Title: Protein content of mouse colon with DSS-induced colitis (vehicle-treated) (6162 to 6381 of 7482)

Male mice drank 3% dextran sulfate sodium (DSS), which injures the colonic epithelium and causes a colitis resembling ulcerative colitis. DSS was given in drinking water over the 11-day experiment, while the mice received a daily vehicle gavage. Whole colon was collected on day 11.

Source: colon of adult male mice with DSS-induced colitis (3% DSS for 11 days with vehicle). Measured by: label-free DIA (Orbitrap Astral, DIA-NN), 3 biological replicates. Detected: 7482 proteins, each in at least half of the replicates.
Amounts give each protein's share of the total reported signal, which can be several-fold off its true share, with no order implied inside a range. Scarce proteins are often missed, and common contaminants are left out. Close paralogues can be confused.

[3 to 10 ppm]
gene,accession,protein_name
Aagab,Q8R2R3,Alpha- and gamma-adaptin-binding protein p34
Abi2,P62484,Abl interactor 2
Alas1,Q8VC19,"5-aminolevulinate synthase, non-specific, mitochondrial"
Angptl2,Q9R045,Angiopoietin-related protein 2
Aph1a,Q8BVF7,Gamma-secretase subunit APH-1A
Aplf,Q9D842,Aprataxin and PNK-like factor
Asdurf,A0A494BB10,Asnsd1 upstream reading frame
Aurkb,O70126,Aurora kinase B
Aven,Q9D9K3,Cell death regulator Aven
Ccdc97,Q9DBT3,Coiled-coil domain-containing protein 97
Cep43,Q66JX5,Centrosomal protein 43
Chaf1a,Q9QWF0,Chromatin assembly factor 1 subunit A
Cntrl,A2AL36,Centriolin
Ddx52,Q8K301,Probable ATP-dependent RNA helicase DDX52
Dpagt1,P42867,UDP-N-acetylglucosamine--dolichyl-phosphate N-acetylglucosaminephosphotransferase
Epb41l5,Q8BGS1,Band 4.1-like protein 5
Ercc3,P49135,General transcription and DNA repair factor IIH helicase/translocase subunit XPB
Etnk1,Q9D4V0,Ethanolamine kinase 1
F5,O88783,Coagulation factor V
Fam241a,Q9CZL2,Uncharacterized protein FAM241A
Foxp4,Q9DBY0,Forkhead box protein P4
Frmd4a,Q8BIE6,FERM domain-containing protein 4A
Fxyd6,Q9D164,FXYD domain-containing ion transport regulator 6
Gab2,Q9Z1S8,GRB2-associated-binding protein 2
Gata6,Q61169,Transcription factor GATA-6
Get1,Q8K0D7,Guided entry of tail-anchored proteins factor 1
Gga3,Q8BMI3,ADP-ribosylation factor-binding protein GGA3
Gimap1,Q3TFI6,"GTPase, IMAP family member 1"
Glce,Q9EPS3,D-glucuronyl C5-epimerase
Gmpr2,Q99L27,GMP reductase 2
Gorab,Q8BRM2,RAB6-interacting golgin
Gpatch11,Q3UFS4,G patch domain-containing protein 11
Gtpbp10,Q8K013,GTP-binding protein 10
Gulp1,Q8K2A1,PTB domain-containing engulfment adapter protein 1
H1f10,Q80ZM5,H1.10 linker histone
Heatr6,Q6P1G0,HEAT repeat-containing protein 6
Homer1,Q9Z2Y3,Homer protein homolog 1
Hps6,Q8BLY7,BLOC-2 complex member HPS6
Htra1,Q9R118,Serine protease HTRA1
Ighv9-3,A0A0B4J1J5,Immunoglobulin heavy variable V9-3
Il1r1,P13504,Interleukin-1 receptor type 1
Inpp4b,Q6P1Y8,"Type II inositol 3,4-bisphosphate 4-phosphatase"
Irf5,P56477,Interferon regulatory factor 5
Irf9,Q61179,Interferon regulatory factor 9
Isca1,Q9D924,"Iron-sulfur cluster assembly 1 homolog, mitochondrial"
Klf13,Q9JJZ6,Krueppel-like factor 13
Letmd1,Q924L1,LETM1 domain-containing protein 1
Lpin3,Q99PI4,Phosphatidate phosphatase LPIN3
Map3k2,G5E8L8,Mitogen-activated protein kinase kinase kinase 2
Map4k3,Q99JP0,Mitogen-activated protein kinase kinase kinase kinase 3
Masp1,P98064,Mannan-binding lectin serine protease 1
Mbd3,Q9Z2D8,Methyl-CpG-binding domain protein 3
Med10,Q9CXU0,Mediator of RNA polymerase II transcription subunit 10
Med19,Q8C1S0,Mediator of RNA polymerase II transcription subunit 19
Med29,Q9DB91,Mediator of RNA polymerase II transcription subunit 29
Mettl16,Q9CQG2,RNA N(6)-adenosine-methyltransferase METTL16
Mgl2,A9XX86,Macrophage galactose N-acetyl-galactosamine specific lectin 2
Mical3,Q8CJ19,[F-actin]-monooxygenase MICAL3
Mospd1,Q8VEL0,Motile sperm domain-containing protein 1
Naaladl2,A0A0N4SUJ3,N-acetylated alpha-linked acidic dipeptidase-like 2
Nfkbiz,Q9EST8,NF-kappa-B inhibitor zeta
Nmnat3,Q99JR6,Nicotinamide/nicotinic acid mononucleotide adenylyltransferase 3
Nol9,Q3TZX8,Polynucleotide 5'-hydroxyl-kinase NOL9
Nt5dc2,A0A2I3BR81,5'-nucleotidase domain containing 2
Pacs2,Q3V3Q7,Phosphofurin acidic cluster sorting protein 2
Padi2,Q08642,Protein-arginine deiminase type-2
Pals1,Q9JLB2,Protein PALS1
Pde7a,P70453,"High affinity 3',5'-cyclic-AMP phosphodiesterase 7A"
Pex11g,Q6P6M5,Peroxisomal membrane protein 11C
Phactr2,F7D4H5,Phosphatase and actin regulator
Phf3,B2RQG2,PHD finger protein 3
Pigg,D3Z3Y1,GPI ethanolamine phosphate transferase 2
Pigo,A2AG36,GPI ethanolamine phosphate transferase 3
Plek2,Q9WV52,Pleckstrin-2
Pptc7,Q6NVE9,Protein phosphatase PTC7 homolog
Prkci,Q62074,Protein kinase C iota type
Pstpip2,Q99M15,Proline-serine-threonine phosphatase-interacting protein 2
Q3TQI7,Q3TQI7,Splicing factor C9orf78 homolog
Q3U6N9,Q3U6N9,UPF0488 protein C8orf33 homolog
Q80X32,Q80X32,UPF0461 protein C5orf24 homolog
Rbp2,Q08652,Retinol-binding protein 2
Rbsn,Q80Y56,Rabenosyn-5
Rfx1,P48377,MHC class II regulatory factor RFX1
Rsl24d1,Q99L28,Probable ribosome biogenesis protein RLP24
Rsrc1,Q9DBU6,Serine/Arginine-related protein 53
Sestd1,Q80UK0,SEC14 domain and spectrin repeat-containing protein 1
Sipa1l2,Q80TE4,Signal-induced proliferation-associated 1-like protein 2
Slc25a32,Q8BMG8,Solute carrier family 25 member 32
Slc39a14,Q75N73,Metal cation symporter ZIP14
Slc9a6,A1L3P4,Sodium/hydrogen exchanger 6
Smad5,P97454,Mothers against decapentaplegic homolog 5
Smarca2,Q6DIC0,SWI/SNF-related matrix-associated actin-dependent regulator of chromatin subfamily A member 2
Smim7,Q5RKS2,Small integral membrane protein 7
Smpd1,Q04519,Sphingomyelin phosphodiesterase
Smyd3,Q9CWR2,Histone-lysine N-methyltransferase SMYD3
Snrnp27,Q8K194,U4/U6.U5 small nuclear ribonucleoprotein 27 kDa protein
Snx11,Q91WL6,Sorting nexin-11
Sp3,O70494,Transcription factor Sp3
Ssbp3,Q9D032,Single-stranded DNA-binding protein 3
Sytl4,Q9R0Q1,Synaptotagmin-like protein 4
Taf10,Q8K0H5,Transcription initiation factor TFIID subunit 10
Tbc1d23,Q8K0F1,TBC1 domain family member 23
Tgfbrap1,Q3UR70,Transforming growth factor-beta receptor-associated protein 1
Tmco3,Q8BH01,Transmembrane and coiled-coil domain-containing protein 3
Tpst1,O70281,Protein-tyrosine sulfotransferase 1
Trappc14,Q3UTZ3,Trafficking protein particle complex subunit 14
Tstd3,Q9D0B5,Thiosulfate sulfurtransferase/rhodanese-like domain-containing protein 3
Uxs1,Q91XL3,UDP-glucuronic acid decarboxylase 1
Wdr4,Q9EP82,tRNA (guanine-N(7)-)-methyltransferase non-catalytic subunit WDR4
Wdsub1,Q9D0I6,"WD repeat, SAM and U-box domain-containing protein 1"

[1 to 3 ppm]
gene,accession,protein_name
Abca9,Q8K449,ATP-binding cassette sub-family A member 9
Abhd17b,Q7M759,Alpha/beta hydrolase domain-containing protein 17B
Adgrg3,Q8R0T6,Adhesion G protein-coupled receptor G3
Agap3,Q8VHH5,"Arf-GAP with GTPase, ANK repeat and PH domain-containing protein 3"
Ahsa2,Q8N9S3,Activator of 90 kDa heat shock protein ATPase homolog 2
Akr1c18,Q8K023,Aldo-keto reductase family 1 member C18
Aldh3b2,E9Q3E1,Aldehyde dehydrogenase family 3 member B2
Ap3s2,Q8BSZ2,AP-3 complex subunit sigma-2
Apba3,O88888,Amyloid-beta A4 precursor protein-binding family A member 3
Arg1,Q61176,Arginase-1
Arhgap24,G3X9N1,Rho GTPase activating protein 24
Atxn3,Q9CVD2,Ataxin-3
Brap,Q99MP8,BRCA1-associated protein
Brix1,Q9DCA5,Ribosome biogenesis protein BRX1 homolog
C7,D3YXF5,Complement component C7
Ca5b,Q9QZA0,"Carbonic anhydrase 5B, mitochondrial"
Card9,A2AIV8,Caspase recruitment domain-containing protein 9
Cdx2,P43241,Homeobox protein CDX-2
Chm,Q9QXG2,Rab proteins geranylgeranyltransferase component A 1
Cnot8,Q9D8X5,CCR4-NOT transcription complex subunit 8
Cracd,Q5PR69,Capping protein-inhibiting regulator of actin dynamics
Cracdl,E9Q3M9,Capping protein inhibiting regulator of actin like
Dgke,Q9R1C6,Diacylglycerol kinase epsilon
Dhrs13,Q5SS80,Dehydrogenase/reductase SDR family member 13
Dnaaf9,Q7TT23,Dynein axonemal assembly factor 9
Dnmbp,A0A0R4J055,Dynamin-binding protein
Dusp28,Q8BTR5,Dual specificity phosphatase 28
Dvl2,Q60838,Segment polarity protein dishevelled homolog DVL-2
Eef1akmt1,Q9CY45,EEF1A lysine methyltransferase 1
Efnb2,P52800,Ephrin-B2
Eya3,Q6P4T3,Eyes absent homolog
Fhit,O89106,Bis(5'-adenosyl)-triphosphatase
Filip1,Q9CS72,Filamin-A-interacting protein 1
Fyttd1,Q91Z49,UAP56-interacting factor
Ggcx,Q9QYC7,Vitamin K-dependent gamma-carboxylase
Glmn,Q8BZM1,Glomulin
Gpsm1,Q6IR34,G-protein-signaling modulator 1
Gramd4,Q8CB44,GRAM domain-containing protein 4
Gsdmc3,Q8CB12,Gasdermin-C3
Gzmc,P08882,Granzyme C
Hnmt,Q91VF2,Histamine N-methyltransferase
Iap,P03975,IgE-binding protein
Ighv1-39,A0A075B5V5,Immunoglobulin heavy variable 1-39
Ino80c,Q8BHA0,INO80 complex subunit C
Ipo13,Q8K0C1,Importin-13
Irak3,Q8K4B2,Interleukin-1 receptor-associated kinase 3
Jam2,Q9JI59,Junctional adhesion molecule B
Jund,P15066,Transcription factor JunD
Kctd17,E0CYQ0,Potassium channel tetramerisation domain containing 17
Khdc4,Q3TCX3,KH homology domain-containing protein 4
Lox,P28301,Protein-lysine 6-oxidase
Lyplal1,Q3UFF7,Lysophospholipase-like protein 1
Lyrm7,Q9DA03,Complex III assembly factor LYRM7
Malsu1,Q9CWV0,Mitochondrial assembly of ribosomal large subunit protein 1
Map3k7,Q62073,Mitogen-activated protein kinase kinase kinase 7
Mrpl52,Q9D0Y8,Large ribosomal subunit protein mL52
Ncdn,Q9Z0E0,Neurochondrin
Nek6,Q9ES70,Serine/threonine-protein kinase Nek6
Nelfa,Q8BG30,Negative elongation factor A
Nherf4,Q99MJ6,Na(+)/H(+) exchange regulatory cofactor NHE-RF4
Nle1,Q8VEJ4,Notchless protein homolog 1
Nsmce4a,G3XA30,Non-structural maintenance of chromosomes element 4
Pcdhgc3,Q91XX1,Protocadherin gamma C3
Pex13,Q9D0K1,Peroxisomal membrane protein PEX13
Pex6,Q99LC9,Peroxisomal ATPase PEX6
Phldb2,Q8K1N2,Pleckstrin homology-like domain family B member 2
Phykpl,Q8R1K4,5-phosphohydroxy-L-lysine phospho-lyase
Pikfyve,Q9Z1T6,1-phosphatidylinositol 3-phosphate 5-kinase
Pitpnm1,O35954,Membrane-associated phosphatidylinositol transfer protein 1
Plin2,P43883,Perilipin-2
Pmm1,O35621,Phosphomannomutase 1
Pogz,Q8BZH4,Pogo transposable element with ZNF domain
Polr3a,B2RXC6,DNA-directed RNA polymerase subunit
Polr3d,Q91WD1,DNA-directed RNA polymerase III subunit RPC4
Pomgnt2,Q8BW41,"Protein O-linked-mannose beta-1,4-N-acetylglucosaminyltransferase 2"
Ppil3,Q9D6L8,Peptidyl-prolyl cis-trans isomerase-like 3
Ptar1,A0A494B9V8,Protein prenyltransferase alpha subunit repeat containing 1
Qrich1,Q3UA37,Transcriptional regulator QRICH1
Rab19,P35294,Ras-related protein Rab-19
Rexo4,Q6PAQ4,RNA exonuclease 4
Rnf2,Q9CQJ4,E3 ubiquitin-protein ligase RING2
RO60,O08848,RNA-binding protein Ro60
Robo1,O89026,Roundabout homolog 1
Scara5,Q8K299,Scavenger receptor class A member 5
Septin10,Q8C650,Septin-10
Sgip1,Q8VD37,SH3-containing GRB2-like protein 3-interacting protein 1
Slc25a25,A2ASZ8,Mitochondrial adenyl nucleotide antiporter SLC25A25
Slc37a1,Q8R070,Glucose-6-phosphate exchanger SLC37A1
Slc6a6,O35316,Sodium- and chloride-dependent taurine transporter
Slc8a2,Q8K596,Sodium/calcium exchanger 2
Slc9a2,Q3ZAS0,Sodium/hydrogen exchanger 2
Smim12,Q78RX3,Small integral membrane protein 12
Snap47,Q8R570,Synaptosomal-associated protein 47
Snx33,Q4VAA7,Sorting nexin-33
Sowahb,Q8BZW2,Ankyrin repeat domain-containing protein SOWAHB
Sphk1,Q8CI15,Sphingosine kinase 1
Stard13,Q923Q2,StAR-related lipid transfer protein 13
Taf6,Q62311,Transcription initiation factor TFIID subunit 6
Tbc1d20,Q9D9I4,TBC1 domain family member 20
Tcp11l1,Q8BTG3,T-complex protein 11-like protein 1
Timm17a,Q9Z0V8,Mitochondrial import inner membrane translocase subunit Tim17-A
Tmem129,Q8K304,E3 ubiquitin-protein ligase TM129
Tns4,Q8BZ33,Tensin-4
Ttc17,E9PVB5,Tetratricopeptide repeat protein 17
Ube3b,Q9ES34,Ubiquitin-protein ligase E3B
Upf3b,Q3ULL6,UPF3 regulator of nonsense transcripts homolog B (yeast)
Wdfy3,A0A1D5RLV7,WD repeat and FYVE domain containing 3
Wdr46,Q9Z0H1,WD repeat-containing protein 46
Xiap,Q60989,E3 ubiquitin-protein ligase XIAP
Zfp384,A0AA74KTG5,Zinc finger protein 384